## clk-1 – NADPH-dependent 3-demethoxyubiquinone 3-hydroxylase, mitochondrial, Caenorhabditis elegans [P48376]

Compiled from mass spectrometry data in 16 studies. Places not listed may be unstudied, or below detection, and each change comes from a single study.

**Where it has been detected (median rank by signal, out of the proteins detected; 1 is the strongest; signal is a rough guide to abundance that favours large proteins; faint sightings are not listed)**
• whole organism [no. 1900 of 4100 (4 studies, 1800 to 2600)]
• young adult [no. 2100 of 5200 (2 studies, 1100 to 3200)]
• dauer larva [no. 1700 of 3100 (1 study)]
• whole animal [no. 2400 of 5200 (2 studies, 1500 to 3200)]
• L4 larva [no. 2600 of 6000 (1 study)]
• whole body [no. 2500 of 5200 (5 studies, 2400 to 3000)]

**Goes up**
• insoluble fraction of lysate from non-synchronized hsp-17 deletion Caenorhabditis elegans heated at 37 °C; added Sip1 vs no added chaperone: 3.4x (n=4)

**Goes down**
• whole 4-day-old adult Caenorhabditis elegans EG1285 unc-47p::GFP GABAergic reporter worms; 200 µg/mL silica nanoparticles vs water mock control: 1.6x (n=6)

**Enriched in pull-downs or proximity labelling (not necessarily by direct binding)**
• GFP-Trap pull-downs from Caenorhabditis elegans; GCN-1 pull-down vs N2 control: quantified only in GCN-1 IP (n=3)